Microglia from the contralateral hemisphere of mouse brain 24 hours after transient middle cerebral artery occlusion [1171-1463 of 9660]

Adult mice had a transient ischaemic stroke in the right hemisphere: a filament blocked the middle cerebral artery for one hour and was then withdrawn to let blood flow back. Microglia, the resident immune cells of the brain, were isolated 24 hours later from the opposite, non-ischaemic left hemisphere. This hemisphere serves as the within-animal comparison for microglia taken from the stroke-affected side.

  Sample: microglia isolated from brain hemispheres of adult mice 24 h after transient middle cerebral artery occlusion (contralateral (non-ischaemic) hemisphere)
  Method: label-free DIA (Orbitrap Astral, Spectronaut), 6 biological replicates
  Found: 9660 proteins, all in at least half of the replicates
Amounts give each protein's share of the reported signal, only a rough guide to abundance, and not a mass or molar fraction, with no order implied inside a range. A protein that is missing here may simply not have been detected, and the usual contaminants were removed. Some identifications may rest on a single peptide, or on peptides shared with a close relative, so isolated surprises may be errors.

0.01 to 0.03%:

| symbol | description |
| --- | --- |
| Ablim1 | Actin-binding LIM protein 1 |
| Acin1 | Apoptotic chromatin condensation inducer in the nucleus |
| Aen | Apoptosis-enhancing nuclease |
| Aldh18a1 | Delta-1-pyrroline-5-carboxylate synthase |
| Aldh7a1 | Alpha-aminoadipic semialdehyde dehydrogenase |
| Apeh | Acylamino-acid-releasing enzyme |
| Api5 | Apoptosis inhibitor 5 |
| Arf2 | ADP-ribosylation factor 2 |
| Arl6ip1 | ADP-ribosylation factor-like protein 6-interacting protein 1 |
| Arl6ip5 | PRA1 family protein 3 |
| Arl8a | ADP-ribosylation factor-like protein 8A |
| Atic | Bifunctional purine biosynthesis protein ATIC |
| Atp5mj | ATP synthase F(0) complex subunit j, mitochondrial |
| Bid | BH3-interacting domain death agonist |
| Borcs6 | BLOC-1-related complex subunit 6 |
| Bpnt1 | 3'(2'),5'-bisphosphate nucleotidase 1 |
| Btf3l4 | Transcription factor BTF3 homolog 4 |
| Camk2d | Calcium/calmodulin-dependent protein kinase type II subunit delta |
| Capn2 | Calpain-2 catalytic subunit |
| Cct5 | T-complex protein 1 subunit epsilon |
| Cct7 | T-complex protein 1 subunit eta |
| Cdc37 | Hsp90 co-chaperone Cdc37 |
| Cenpv | Centromere protein V |
| Cmas | N-acylneuraminate cytidylyltransferase |
| Comtd1 | Catechol O-methyltransferase domain-containing protein 1 |
| Copb1 | Coatomer subunit beta |
| Cops5 | COP9 signalosome complex subunit 5 |
| Cpne3 | Copine-3 |
| Cpt2 | Carnitine O-palmitoyltransferase 2, mitochondrial |
| Crat | Carnitine O-acetyltransferase |
| Crip1 | Cysteine-rich protein 1 |
| Crocc | Rootletin |
| Cryz | Quinone oxidoreductase |
| Csk | Tyrosine-protein kinase CSK |
| Csnk2b | Casein kinase II subunit beta |
| Cstf2 | Cleavage stimulation factor subunit 2 |
| Dars1 | Aspartate--tRNA ligase, cytoplasmic |
| Dbnl | Drebrin-like protein |
| Ddx42 | ATP-dependent RNA helicase DDX42 |
| Dhrs1 | Dehydrogenase/reductase SDR family member 1 |
| Dhx15 | ATP-dependent RNA helicase DHX15 |
| Dmtf1 | Cyclin-D-binding Myb-like transcription factor 1 |
| Dnpep | Aspartyl aminopeptidase |
| Dr1 | Protein Dr1 |
| Eif3e | Eukaryotic translation initiation factor 3 subunit E |
| Eif3g | Eukaryotic translation initiation factor 3 subunit G |
| Eif3i | Eukaryotic translation initiation factor 3 subunit I |
| Ep400 | E1A-binding protein p400 |
| Epn2 | Epsin-2 |
| Eps15l1 | Epidermal growth factor receptor substrate 15-like 1 |
| Fcgrt | IgG receptor FcRn large subunit p51 |
| Gaa | Lysosomal alpha-glucosidase |
| Galk2 | N-acetylgalactosamine kinase |
| Gcn1 | Stalled ribosome sensor GCN1 |
| Gfap | Glial fibrillary acidic protein |
| Gnaq | Guanine nucleotide-binding protein G(q) subunit alpha |
| Gps1 | COP9 signalosome complex subunit 1 |
| Gpsm3 | G-protein-signaling modulator 3 |
| Gsr | Glutathione reductase, mitochondrial |
| Gtf2i | General transcription factor II-I |
| H2ac21 | Histone H2A type 2-B |
| Hmgn2 | Non-histone chromosomal protein HMG-17 |
| Hnrnpll | Heterogeneous nuclear ribonucleoprotein L-like |
| Hpgds | Hematopoietic prostaglandin D synthase |
| Hspa12b | Heat shock 70 kDa protein 12B |
| Hspb1 | Heat shock protein beta-1 |
| Htt | Huntingtin |
| Ighg2a | Immunoglobulin heavy constant gamma 2A |
| Ilf3 | Interleukin enhancer-binding factor 3 |
| Ilk | Scaffold protein ILK |
| Ipo5 | Importin-5 |
| Iqgap1 | Ras GTPase-activating-like protein IQGAP1 |
| Klf13 | Krueppel-like factor 13 |
| Lamtor1 | Ragulator complex protein LAMTOR1 |
| Lamtor5 | Ragulator complex protein LAMTOR5 |
| Letm1 | Mitochondrial proton/calcium exchanger protein |
| Lgals9 | Galectin-9 |
| Maff | Transcription factor MafF |
| Map2k1 | Dual specificity mitogen-activated protein kinase kinase 1 |
| Mbp | Myelin basic protein |
| Mgat4a | Alpha-1,3-mannosyl-glycoprotein 4-beta-N-acetylglucosaminyltransferase A |
| Mrc2 | C-type mannose receptor 2 |
| mt-Nd3 | NADH-ubiquinone oxidoreductase chain 3 |
| Mtap | S-methyl-5'-thioadenosine phosphorylase |
| Mtrex | Exosome RNA helicase MTR4 |
| Mup18/Mup6/Mup11 | Major urinary protein 18 |
| Naa35 | N-alpha-acetyltransferase 35, NatC auxiliary subunit |
| Ncbp3 | Nuclear cap-binding protein subunit 3 |
| Ndufa2 | NADH dehydrogenase [ubiquinone] 1 alpha subcomplex subunit 2 |
| Ndufb2 | NADH dehydrogenase [ubiquinone] 1 beta subcomplex subunit 2, mitochondrial |
| Ndufs7 | NADH dehydrogenase [ubiquinone] iron-sulfur protein 7, mitochondrial |
| Nrgn | Neurogranin |
| Nsf | Vesicle-fusing ATPase |
| Nudc | Nuclear migration protein nudC |
| Nup93 | Nuclear pore complex protein Nup93 |
| Ostf1 | Osteoclast-stimulating factor 1 |
| Pafah1b1 | Platelet-activating factor acetylhydrolase IB subunit beta |
| Pafah1b3 | Platelet-activating factor acetylhydrolase IB subunit alpha1 |
| Pcmt1 | Protein-L-isoaspartate(D-aspartate) O-methyltransferase |
| Pdcd5 | Programmed cell death protein 5 |
| Pdcd6 | Programmed cell death protein 6 |
| Pfas | Phosphoribosylformylglycinamidine synthase |
| Pla2g15 | Lysosomal phospholipase A and acyltransferase |
| Ppm1g | Protein phosphatase 1G |
| Prkaca | cAMP-dependent protein kinase catalytic subunit alpha |
| Prkar1a | cAMP-dependent protein kinase type I-alpha regulatory subunit |
| Prpsap2 | Phosphoribosyl pyrophosphate synthase-associated protein 2 |
| Psmb3 | Proteasome subunit beta type-3 |
| Psme3 | Proteasome activator complex subunit 3 |
| Ramac | RNA guanine-N7 methyltransferase activating subunit |
| Ranbp2 | E3 SUMO-protein ligase RanBP2 |
| Ranbp3 | Ran-binding protein 3 |
| Rap1b | Ras-related protein Rap-1b |
| Rbm25 | RNA-binding protein 25 |
| Rbmx | RNA-binding motif protein, X chromosome |
| Rcc1 | Regulator of chromosome condensation |
| Rcc2 | Protein RCC2 |
| Renbp | N-acylglucosamine 2-epimerase |
| Rnf138 | E3 ubiquitin-protein ligase RNF138 |
| Rock1 | Rho-associated protein kinase 1 |
| Rpl27a | Large ribosomal subunit protein uL15 |
| Rpl28 | Large ribosomal subunit protein eL28 |
| Rpl3 | Large ribosomal subunit protein uL3 |
| Rpl31 | Large ribosomal subunit protein eL31 |
| Rps27 | Small ribosomal subunit protein eS27 |
| Sae1 | SUMO-activating enzyme subunit 1 |
| Sec31a | Protein transport protein Sec31A |
| Selenoh | Selenoprotein H |
| Septin2 | Septin-2 |
| Sf3b4 | Splicing factor 3B subunit 4 |
| Sf3b5 | Splicing factor 3B subunit 5 |
| Sfxn3 | Sideroflexin-3 |
| Slc16a1 | Monocarboxylate transporter 1 |
| Slc4a10 | Sodium-driven chloride bicarbonate exchanger |
| Slc4a2 | Anion exchange protein 2 |
| Smap2 | Stromal membrane-associated protein 2 |
| Smarce1 | SWI/SNF-related matrix-associated actin-dependent regulator of chromatin subfamily E member 1 |
| Snap29 | Synaptosomal-associated protein 29 |
| Snrpb2 | U2 small nuclear ribonucleoprotein B'' |
| Sparc | SPARC |
| Spcs1 | Signal peptidase complex subunit 1 |
| Srp68 | Signal recognition particle subunit SRP68 |
| Strap | Serine-threonine kinase receptor-associated protein |
| Suclg2 | Succinate--CoA ligase [GDP-forming] subunit beta, mitochondrial |
| Sun2 | SUN domain-containing protein 2 |
| Supt6h | Transcription elongation factor SPT6 |
| Tecr | Very-long-chain enoyl-CoA reductase |
| Tfrc | Transferrin receptor protein 1 |
| Timm8a1 | Mitochondrial import inner membrane translocase subunit Tim8 A |
| Tjp2 | Tight junction protein 2 |
| Tmco3 | Transmembrane and coiled-coil domain-containing protein 3 |
| Tmx3 | Protein disulfide-isomerase TMX3 |
| Tns1 | Tensin-1 |
| Tomm70 | Mitochondrial import receptor subunit TOM70 |
| Tpr | Nucleoprotein TPR |
| Trmt11 | tRNA (guanine(10)-N(2))-methyltransferase TRMT11 |
| Trmt112 | Multifunctional methyltransferase subunit TRM112-like protein |
| Trrap | Transformation/transcription domain-associated protein |
| U2surp | U2 snRNP-associated SURP motif-containing protein |
| Ufd1 | Ubiquitin recognition factor in ER-associated degradation protein 1 |
| Usp14 | Ubiquitin carboxyl-terminal hydrolase 14 |
| Vars1 | Valine--tRNA ligase |
| Vps25 | Vacuolar protein-sorting-associated protein 25 |
| Vps35l | VPS35 endosomal protein-sorting factor-like |
| Vwa8 | von Willebrand factor A domain-containing protein 8 |
| Zcchc8 | Zinc finger CCHC domain-containing protein 8 |
| Zmynd11 | Zinc finger MYND domain-containing protein 11 |

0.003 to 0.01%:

| gene name | description |
| --- | --- |
| Aars1 | Alanine--tRNA ligase, cytoplasmic |
| Acp2 | Lysosomal acid phosphatase |
| Ahsa1 | Activator of 90 kDa heat shock protein ATPase homolog 1 |
| Ak6 | Adenylate kinase isoenzyme 6 |
| Akap9 | A-kinase anchor protein 9 |
| Aldh3b1 | Aldehyde dehydrogenase family 3 member B1 |
| Aldoc | Fructose-bisphosphate aldolase C |
| Arcn1 | Coatomer subunit delta |
| Arf6 | ADP-ribosylation factor 6 |
| Arhgap26 | Rho GTPase-activating protein 26 |
| Arhgef6 | Rho guanine nucleotide exchange factor 6 |
| Arhgef7 | Rho guanine nucleotide exchange factor 7 |
| Arpc5l | Actin-related protein 2/3 complex subunit 5-like protein |
| Arrb1 | Beta-arrestin-1 |
| Atp1b3 | Sodium/potassium-transporting ATPase subunit beta-3 |
| Atp6v1e1 | V-type proton ATPase subunit E 1 |
| Atp6v1f | V-type proton ATPase subunit F |
| Bcam | Basal cell adhesion molecule |
| Blmh | Bleomycin hydrolase |
| C1qb | Complement C1q subcomponent subunit B |
| Ccdc91 | Coiled-coil domain-containing protein 91 |
| Cd63 | CD63 antigen |
| Cgnl1 | Cingulin-like protein 1 |
| Cnn3 | Calponin-3 |
| Commd2 | COMM domain-containing protein 2 |
| Cox7b | Cytochrome c oxidase subunit 7B, mitochondrial |
| Cpne1 | Copine-1 |
| Cpsf2 | Cleavage and polyadenylation specificity factor subunit 2 |
| Ctu2 | Cytoplasmic tRNA 2-thiolation protein 2 |
| Cybc1 | Cytochrome b-245 chaperone 1 |
| Dnaja2 | DnaJ homolog subfamily A member 2 |
| Edf1 | Endothelial differentiation-related factor 1 |
| Eif2a | Eukaryotic translation initiation factor 2A |
| Eif3k | Eukaryotic translation initiation factor 3 subunit K |
| Etf1 | Eukaryotic peptide chain release factor subunit 1 |
| Fam177a1 | Protein FAM177A1 |
| Fgd2 | FYVE, RhoGEF and PH domain-containing protein 2 |
| Galk1 | Galactokinase |
| Ganc | Neutral alpha-glucosidase C |
| Gimap1 | GTPase IMAP family member 1 |
| Gimap4 | GTPase IMAP family member 4 |
| Gja1 | Gap junction alpha-1 protein |
| Gmpr2 | GMP reductase 2 |
| Gpx1 | Glutathione peroxidase 1 |
| Hars1 | Histidine--tRNA ligase, cytoplasmic |
| Il16 | Pro-interleukin-16 |
| Ist1 | IST1 homolog |
| Kif5b | Kinesin-1 heavy chain |
| Klc4 | Kinesin light chain 4 |
| Lhb | Lutropin subunit beta |
| Lin7a | Protein lin-7 homolog A |
| Lman1 | Protein ERGIC-53 |
| Lonp1 | Lon protease homolog, mitochondrial |
| Lsm4 | U6 snRNA-associated Sm-like protein LSm4 |
| Lsm7 | U6 snRNA-associated Sm-like protein LSm7 |
| Luc7l2 | Putative RNA-binding protein Luc7-like 2 |
| Man2b1 | Lysosomal alpha-mannosidase |
| Mapk9 | Mitogen-activated protein kinase 9 |
| Mat2a | S-adenosylmethionine synthase isoform type-2 |
| Mecp2 | Methyl-CpG-binding protein 2 |
| Mef2a | Myocyte-specific enhancer factor 2A |
| Mid1ip1 | Mid1-interacting protein 1 |
| Mlf1 | Myeloid leukemia factor 1 |
| Mmut | Methylmalonyl-CoA mutase, mitochondrial |
| Mta2 | Metastasis-associated protein MTA2 |
| Myef2 | Myelin expression factor 2 |
| Myg1 | MYG1 exonuclease |
| Myo1e | Unconventional myosin-Ie |
| Ndufb11 | NADH dehydrogenase [ubiquinone] 1 beta subcomplex subunit 11, mitochondrial |
| Ndufb6 | NADH dehydrogenase [ubiquinone] 1 beta subcomplex subunit 6 |
| Ndufv3 | NADH dehydrogenase [ubiquinone] flavoprotein 3, mitochondrial |
| Npepl1 | Probable aminopeptidase NPEPL1 |
| Nup35 | Nucleoporin NUP35 |
| Nup98 | Nuclear pore complex protein Nup98-Nup96 |
| Ociad2 | OCIA domain-containing protein 2 |
| Osbpl11 | Oxysterol-binding protein-related protein 11 |
| Pdk3 | [Pyruvate dehydrogenase (acetyl-transferring)] kinase isozyme 3, mitochondrial |
| Plp1 | Myelin proteolipid protein |
| Pmpcb | Mitochondrial-processing peptidase subunit beta |
| Poldip3 | Polymerase delta-interacting protein 3 |
| Polr2e | DNA-directed RNA polymerases I, II, and III subunit RPABC1 |
| Ppp2r2a | Serine/threonine-protein phosphatase 2A 55 kDa regulatory subunit B alpha isoform |
| Ppp3ca | Protein phosphatase 3 catalytic subunit alpha |
| Ppp3r1 | Calcineurin subunit B type 1 |
| Prkar2a | cAMP-dependent protein kinase type II-alpha regulatory subunit |
| Prps2 | Ribose-phosphate pyrophosphokinase 2 |
| Psmc4 | 26S proteasome regulatory subunit 6B |
| Psmc5 | 26S proteasome regulatory subunit 8 |
| Psmd2 | 26S proteasome non-ATPase regulatory subunit 2 |
| Ptprc | Receptor-type tyrosine-protein phosphatase C |
| Pygb | Glycogen phosphorylase, brain form |
| Rab10 | Ras-related protein Rab-10 |
| Rangap1 | Ran GTPase-activating protein 1 |
| Rap2a | Ras-related protein Rap-2a |
| Raver1 | Ribonucleoprotein PTB-binding 1 |
| Rmdn1 | Regulator of microtubule dynamics protein 1 |
| Rnasek | Ribonuclease kappa |
| Rpl7a | Large ribosomal subunit protein eL8 |
| Rps26 | Small ribosomal subunit protein eS26 |
| S100a6 | Protein S100-A6 |
| Sall1 | Sal-like protein 1 |
| Scamp1 | Secretory carrier-associated membrane protein 1 |
| Sec22b | Vesicle-trafficking protein SEC22b |
| Sec23a | Protein transport protein Sec23A |
| Selenof | Selenoprotein F |
| Sf3b1 | Splicing factor 3B subunit 1 |
| Slc25a1 | Tricarboxylate transport protein, mitochondrial |
| Snx6 | Sorting nexin-6 |
| Srsf10 | Serine/arginine-rich splicing factor 10 |
| Stmn1 | Stathmin |
| Stx12 | Syntaxin-12 |
| Stx1b | Syntaxin-1B |
| Thbs1 | Thrombospondin-1 |
| Thop1 | Thimet oligopeptidase |
| Timm13 | Mitochondrial import inner membrane translocase subunit Tim13 |
| Tmed4 | Transmembrane emp24 domain-containing protein 4 |
| Tmed9 | Transmembrane emp24 domain-containing protein 9 |
| Tomm20 | Mitochondrial import receptor subunit TOM20 homolog |
| Ttyh2 | Protein tweety homolog 2 |
| U2af1 | Splicing factor U2AF 35 kDa subunit |
| Ube2d3 | Ubiquitin-conjugating enzyme E2 D3 |
| Vps26a | Vacuolar protein sorting-associated protein 26A |
| Wdr35 | WD repeat-containing protein 35 |
| Wdr5 | WD repeat-containing protein 5 |
| Ykt6 | Synaptobrevin homolog YKT6 |
| Zyx | Zyxin |